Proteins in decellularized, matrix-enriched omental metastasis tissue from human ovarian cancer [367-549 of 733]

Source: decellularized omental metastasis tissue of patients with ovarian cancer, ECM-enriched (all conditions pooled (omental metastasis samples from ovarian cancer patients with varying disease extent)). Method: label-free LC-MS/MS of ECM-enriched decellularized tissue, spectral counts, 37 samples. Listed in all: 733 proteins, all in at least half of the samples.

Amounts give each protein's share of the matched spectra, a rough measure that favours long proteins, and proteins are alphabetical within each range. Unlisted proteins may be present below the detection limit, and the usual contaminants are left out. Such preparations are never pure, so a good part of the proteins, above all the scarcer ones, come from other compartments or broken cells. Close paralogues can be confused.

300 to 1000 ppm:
  Target of Nesh-SH3 (ABI3BP) — usual location: secreted
  Alcohol dehydrogenase class-3 (ADH5) — usual location: cytoplasm
  Adipocyte enhancer-binding protein 1 (AEBP1) — usual location: secreted and cytoplasm
  Mitochondrial inner membrane m-AAA protease component AFG3L2 (AFG3L2) — usual location: mitochondrion
  Adenylate kinase isoenzyme 1 (AK1) — usual location: cytoplasm
  Adenylate kinase 4, mitochondrial (AK4) — usual location: mitochondrion
  Aldehyde dehydrogenase 1A1 (ALDH1A1) — usual location: cytoplasm and cytosol
  Aldehyde dehydrogenase X, mitochondrial (ALDH1B1) — usual location: mitochondrion
  Ankyrin-1 (ANK1) — usual location: cytoplasm and cytoskeleton
  Aminopeptidase N (ANPEP) — usual location: cell membrane
  Annexin A3 (ANXA3)
  Annexin A7 (ANXA7)
  AP-2 complex subunit beta (AP2B1) — usual location: cell membrane and membrane
  Beta-2-glycoprotein 1 (APOH) — usual location: secreted
  Coatomer subunit delta (ARCN1) — usual location: cytoplasm and Golgi
  ADP-ribosylation factor 1 (ARF1) — usual location: Golgi and synapse
  Actin-related protein 2/3 complex subunit 1B (ARPC1B) — usual location: cytoplasm and cytoskeleton
  Actin-related protein 2/3 complex subunit 4 (ARPC4) — usual location: cytoplasm and cytoskeleton
  Argininosuccinate synthase (ASS1) — usual location: cytoplasm and cytosol
  ATPase family AAA domain-containing protein 3A (ATAD3A) — usual location: mitochondrion
  Atlastin-3 (ATL3) — usual location: endoplasmic reticulum
  Sarcoplasmic/endoplasmic reticulum calcium ATPase 2 (ATP2A2) — usual location: endoplasmic reticulum and sarcoplasmic reticulum membrane
  ATP synthase F(1) complex subunit delta, mitochondrial (ATP5F1D) — usual location: mitochondrion
  ATP synthase F(0) complex subunit e, mitochondrial (ATP5ME) — usual location: mitochondrion
  Beta-2-microglobulin (B2M) — usual location: secreted and cell surface
  Basal cell adhesion molecule (BCAM) — usual location: cell membrane
  B-cell receptor-associated protein 31 (BCAP31) — usual location: endoplasmic reticulum
  Complement C1q subcomponent subunit B (C1QB) — usual location: secreted and cell surface
  Complement C1q subcomponent subunit C (C1QC) — usual location: secreted and cell surface
  Complement component C9 (C9) — usual location: secreted and target cell membrane
  Caldesmon (CALD1) — usual location: cytoplasm and cytoskeleton
  Calumenin (CALU) — usual location: endoplasmic reticulum and Golgi
  F-actin-capping protein subunit alpha-1 (CAPZA1) — usual location: cytoplasm and cytoskeleton
  F-actin-capping protein subunit alpha-2 (CAPZA2)
  Catalase (CAT) — usual location: peroxisome
  CD44 antigen (CD44) — usual location: cell membrane and cell projection
  Leukocyte surface antigen CD47 (CD47) — usual location: cell membrane
  Cell division control protein 42 homolog (CDC42) — usual location: cell membrane and cytoplasm
  Liver carboxylesterase 1 (CES1) — usual location: endoplasmic reticulum and cytoplasm
  Complement factor H (CFH) — usual location: secreted
  Chloride intracellular channel protein 1 (CLIC1) — usual location: nucleus and cytoplasm
  Collagen alpha-1(XV) chain (COL15A1) — usual location: secreted and extracellular space
  Collagen alpha-1(XVIII) chain (COL18A1) — usual location: secreted and extracellular space
  Collagen alpha-1(V) chain (COL5A1) — usual location: secreted and extracellular space
  Procollagen galactosyltransferase 1 (COLGALT1) — usual location: endoplasmic reticulum
  Cytochrome c oxidase subunit 7A2, mitochondrial (COX7A2) — usual location: mitochondrion
  Ceruloplasmin (CP) — usual location: secreted
  Cathepsin G (CTSG) — usual location: cell membrane and cytoplasmic granule
  Cytochrome b5 (CYB5A) — usual location: endoplasmic reticulum and microsome membrane
  Probable ATP-dependent RNA helicase DDX5 (DDX5) — usual location: nucleus and nucleolus
  Neutrophil defensin 3 (DEFA3) — usual location: secreted
  Dynamin-2 (DNM2) — usual location: cytoplasm and cytoskeleton
  Destrin (DSTN)
  Delta(3,5)-Delta(2,4)-dienoyl-CoA isomerase, mitochondrial (ECH1) — usual location: mitochondrion and peroxisome
  Elongation factor 1-delta (EEF1D) — usual location: nucleus
  Band 4.1-like protein 2 (EPB41L2) — usual location: cytoplasm and cytoskeleton
  Endoplasmic reticulum aminopeptidase 1 (ERAP1) — usual location: endoplasmic reticulum
  Extended synaptotagmin-1 (ESYT1) — usual location: endoplasmic reticulum and cell membrane
  Electron transfer flavoprotein-ubiquinone oxidoreductase, mitochondrial (ETFDH) — usual location: mitochondrion
  Ezrin (EZR) — usual location: apical cell membrane and cell projection
  Fatty acid-binding protein 5 (FABP5) — usual location: cytoplasm and nucleus
  Fibulin-1 (FBLN1) — usual location: secreted and extracellular space
  Guanine nucleotide-binding protein G(I)/G(S)/G(T) subunit beta-2 (GNB2) — usual location: cytoplasm and perinuclear region
  Guanine nucleotide-binding protein G(I)/G(S)/G(O) subunit gamma-5 (GNG5) — usual location: cell membrane
  Glycerol-3-phosphate dehydrogenase, mitochondrial (GPD2) — usual location: mitochondrion
  Glucose-6-phosphate isomerase (GPI) — usual location: cytoplasm and secreted
  Histone H1.0 (H1-0) — usual location: nucleus and chromosome
  Histone H1.4 (H1-4) — usual location: nucleus and chromosome
  Vigilin (HDLBP) — usual location: cytoplasm and nucleus
  HLA class I histocompatibility antigen, C alpha chain (HLA-C) — usual location: cell membrane and endoplasmic reticulum
  Heterogeneous nuclear ribonucleoprotein A1 (HNRNPA1) — usual location: nucleus and cytoplasm
  Heterogeneous nuclear ribonucleoprotein A3 (HNRNPA3) — usual location: nucleus
  Heterogeneous nuclear ribonucleoproteins C1/C2 (HNRNPC) — usual location: nucleus
  Heterogeneous nuclear ribonucleoprotein D0 (HNRNPD) — usual location: nucleus and cytoplasm
  Heterogeneous nuclear ribonucleoprotein M (HNRNPM) — usual location: nucleus and nucleolus
  Heterogeneous nuclear ribonucleoprotein U (HNRNPU) — usual location: nucleus and chromosome
  Heterochromatin protein 1-binding protein 3 (HP1BP3) — usual location: nucleus and chromosome
  Hemopexin (HPX) — usual location: secreted
  Hydroxysteroid dehydrogenase-like protein 2 (HSDL2) — usual location: peroxisome and mitochondrion
  Serine protease HTRA1 (HTRA1) — usual location: cell membrane and secreted
  Isoleucine--tRNA ligase, mitochondrial (IARS2) — usual location: mitochondrion
  Gamma-interferon-inducible protein 16 (IFI16) — usual location: nucleus and cytoplasm
  Immunoglobulin heavy constant gamma 2 (IGHG2) — usual location: secreted and cell membrane
  Integrin alpha-6 (ITGA6) — usual location: cell membrane
  Integrin alpha-7 (ITGA7) — usual location: membrane
  Importin subunit beta-1 (KPNB1) — usual location: cytoplasm and nucleus
  Keratin, type II cytoskeletal 7 (KRT7) — usual location: cytoplasm
  Lysosome-associated membrane glycoprotein 1 (LAMP1) — usual location: lysosome and endosome membrane
  Cytosol aminopeptidase (LAP3) — usual location: cytoplasm
  Galectin-3 (LGALS3) — usual location: cytoplasm and nucleus
  Protein ERGIC-53 (LMAN1) — usual location: endoplasmic reticulum and Golgi
  Vesicular integral-membrane protein VIP36 (LMAN2) — usual location: endoplasmic reticulum and Golgi
  Lon protease homolog, mitochondrial (LONP1) — usual location: mitochondrion
  Amine oxidase [flavin-containing] B (MAOB) — usual location: mitochondrion
  Malate dehydrogenase, cytoplasmic (MDH1) — usual location: cytoplasm and cytosol
  NAD-dependent malic enzyme, mitochondrial (ME2) — usual location: mitochondrion
  Microfibrillar-associated protein 2 (MFAP2) — usual location: secreted and extracellular space
  Multimerin-2 (MMRN2) — usual location: secreted and extracellular space
  Unconventional myosin-Ib (MYO1B)
  Unconventional myosin-Id (MYO1D) — usual location: cytoplasm and perikaryon
  NADH dehydrogenase [ubiquinone] 1 alpha subcomplex subunit 10, mitochondrial (NDUFA10) — usual location: mitochondrion
  NADH dehydrogenase [ubiquinone] 1 alpha subcomplex subunit 13 (NDUFA13) — usual location: mitochondrion and nucleus
  NADH dehydrogenase [ubiquinone] 1 alpha subcomplex subunit 8 (NDUFA8) — usual location: mitochondrion
  Neuroplastin (NPTN) — usual location: cell membrane and postsynaptic density
  Nuclear mitotic apparatus protein 1 (NUMA1) — usual location: nucleus and nucleoplasm
  Parkinson disease protein 7 (PARK7) — usual location: cell membrane and cytoplasm
  Poly [ADP-ribose] polymerase 1 (PARP1) — usual location: chromosome and nucleus
  Poly(rC)-binding protein 2 (PCBP2) — usual location: nucleus and cytoplasm
  Programmed cell death 6-interacting protein (PDCD6IP) — usual location: cytoplasm and cytosol
  Pyruvate dehydrogenase protein X component, mitochondrial (PDHX) — usual location: mitochondrion
  Protein disulfide-isomerase A5 (PDIA5) — usual location: endoplasmic reticulum
  Platelet endothelial cell adhesion molecule (PECAM1) — usual location: cell membrane and membrane raft
  6-phosphogluconate dehydrogenase, decarboxylating (PGD) — usual location: cytoplasm
  Phosphoglucomutase-1 (PGM1) — usual location: cytoplasm
  Plasminogen (PLG) — usual location: secreted
  Podocan (PODN) — usual location: secreted and extracellular space
  Peptidyl-prolyl cis-trans isomerase A (PPIA) — usual location: cytoplasm and secreted
  Prosaposin (PSAP) — usual location: lysosome and secreted
  26S proteasome regulatory subunit 8 (PSMC5) — usual location: cytoplasm and nucleus
  Polypyrimidine tract-binding protein 1 (PTBP1) — usual location: nucleus
  Prostaglandin F2 receptor negative regulator (PTGFRN) — usual location: endoplasmic reticulum and Golgi
  Receptor-type tyrosine-protein phosphatase C (PTPRC) — usual location: cell membrane and membrane raft
  Ras-related protein Rab-10 (RAB10) — usual location: cytoplasmic vesicle membrane and Golgi
  Ras-related protein Rab-2A (RAB2A) — usual location: endoplasmic reticulum and melanosome
  Ras-related protein Rab-5C (RAB5C) — usual location: cell membrane and early endosome membrane
  Ras-related protein Ral-B (RALB) — usual location: cell membrane and midbody
  GTP-binding nuclear protein Ran (RAN) — usual location: nucleus and cytoplasm
  Ras-related protein Rap-2b (RAP2B) — usual location: recycling endosome membrane
  Reticulocalbin-1 (RCN1) — usual location: endoplasmic reticulum
  Transforming protein RhoA (RHOA) — usual location: cell membrane and cytoplasm
  Ribonuclease inhibitor (RNH1) — usual location: cytoplasm and nucleus
  Large ribosomal subunit protein eL33 (RPL35A) — usual location: cytoplasm
  Small ribosomal subunit protein uS8 (RPS15A) — usual location: cytoplasm and nucleus
  Small ribosomal subunit protein uS9 (RPS16) — usual location: cytoplasm and nucleus
  Ubiquitin-ribosomal protein eS31 fusion protein (RPS27A) — usual location: cytoplasm and nucleus
  Small ribosomal subunit protein eS1 (RPS3A) — usual location: cytoplasm and nucleus
  Small ribosomal subunit protein eS8 (RPS8) — usual location: cytoplasm and membrane
  Small ribosomal subunit protein uS2 (RPSA) — usual location: cell membrane and cytoplasm
  Ras suppressor protein 1 (RSU1)
  Reticulon-4 (RTN4) — usual location: endoplasmic reticulum and cell membrane
  RuvB-like 2 (RUVBL2) — usual location: nucleus and nucleoplasm
  Small COPII coat GTPase SAR1A (SAR1A) — usual location: endoplasmic reticulum and Golgi
  Succinate dehydrogenase [ubiquinone] iron-sulfur subunit, mitochondrial (SDHB) — usual location: mitochondrion
  Septin-2 (SEPTIN2) — usual location: cytoplasm and cytoskeleton
  Septin-7 (SEPTIN7) — usual location: cytoplasm and chromosome
  Heparin cofactor 2 (SERPIND1)
  Plasma protease C1 inhibitor (SERPING1) — usual location: secreted
  Splicing factor, proline- and glutamine-rich (SFPQ) — usual location: nucleus and cytoplasm
  Solute carrier family 25 member 3 (SLC25A3) — usual location: mitochondrion
  ADP/ATP translocase 3 (SLC25A6) — usual location: mitochondrion and membrane
  Superoxide dismutase [Mn], mitochondrial (SOD2) — usual location: mitochondrion
  Spectrin alpha chain, erythrocytic 1 (SPTA1) — usual location: cytoplasm and cytoskeleton
  Succinate--CoA ligase [ADP/GDP-forming] subunit alpha, mitochondrial (SUCLG1) — usual location: mitochondrion
  Sushi domain-containing protein 2 (SUSD2) — usual location: cell membrane
  Transgelin-2 (TAGLN2)
  Thrombospondin-1 (THBS1) — usual location: secreted and cell surface
  Thy-1 membrane glycoprotein (THY1) — usual location: cell membrane
  Talin-2 (TLN2) — usual location: cytoplasm and cell junction
  Transmembrane emp24 domain-containing protein 10 (TMED10) — usual location: endoplasmic reticulum and Golgi
  Transmembrane protein 43 (TMEM43) — usual location: endoplasmic reticulum and nucleus
  Tropomyosin alpha-4 chain (TPM4) — usual location: cytoplasm and cytoskeleton
  Heat shock protein 75 kDa, mitochondrial (TRAP1) — usual location: mitochondrion
  Ubiquitin-conjugating enzyme E2 N (UBE2N) — usual location: nucleus and cytoplasm
  Cytochrome b-c1 complex subunit 6, mitochondrial (UQCRH) — usual location: mitochondrion
  Non-selective voltage-gated ion channel VDAC3 (VDAC3) — usual location: mitochondrion and membrane
  WD repeat-containing protein 1 (WDR1) — usual location: cytoplasm and cytoskeleton
  14-3-3 protein theta (YWHAQ) — usual location: cytoplasm

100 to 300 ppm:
  Actin-related protein 2 (ACTR2) — usual location: cytoplasm and cytoskeleton
  Calpain-1 catalytic subunit (CAPN1) — usual location: cytoplasm and cell membrane
  Cytosolic non-specific dipeptidase (CNDP2) — usual location: cytoplasm
  Cytochrome c1, heme protein, mitochondrial (CYC1) — usual location: mitochondrion
  Aspartate--tRNA ligase, cytoplasmic (DARS1) — usual location: cytoplasm and cytosol
  Spliceosome RNA helicase DDX39B (DDX39B) — usual location: nucleus and cytoplasm
  Aspartate aminotransferase, mitochondrial (GOT2) — usual location: mitochondrion and cell membrane
  Mitochondrial proton/calcium exchanger protein (LETM1) — usual location: mitochondrion
  Myristoylated alanine-rich C-kinase substrate (MARCKS) — usual location: cell membrane and cytoplasm
  Cytochrome c oxidase subunit 2 (MT-CO2) — usual location: mitochondrion
  Cytochrome c oxidase subunit NDUFA4 (NDUFA4) — usual location: mitochondrion
  Non-POU domain-containing octamer-binding protein (NONO) — usual location: nucleus and nucleolus
  Serine/threonine-protein phosphatase 2A 65 kDa regulatory subunit A alpha isoform (PPP2R1A) — usual location: cytoplasm and nucleus
  Glycogen phosphorylase, liver form (PYGL) — usual location: cytoplasm and cytosol
  ATP-dependent DNA helicase Q1 (RECQL) — usual location: nucleus
  Large ribosomal subunit protein uL4 (RPL4) — usual location: cytoplasm